# F-box/LRR-repeat protein 4 (Fbxl4) in Rattus norvegicus [A0A8I5Y8W0]

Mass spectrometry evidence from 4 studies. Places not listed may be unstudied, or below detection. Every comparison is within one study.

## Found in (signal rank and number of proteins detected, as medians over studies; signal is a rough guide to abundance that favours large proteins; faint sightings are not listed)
hippocampus; no. 5300 of 8500 (2 studies, 4500 to 6000)

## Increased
membrane-enriched fraction of rat L6 myoblast cell line differentiated into myotubes; 3 days of differentiation vs undifferentiated myoblasts: 1.5-fold (n=3)
membrane-enriched fraction of rat L6 myoblast cell line differentiated into myotubes; 7-day myotubes vs undifferentiated myoblasts: 1.8-fold (n=3)

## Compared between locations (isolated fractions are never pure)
Rattus norvegicus INS-1E cells; nucleus vs total lysate: 5.5-fold higher (n=3)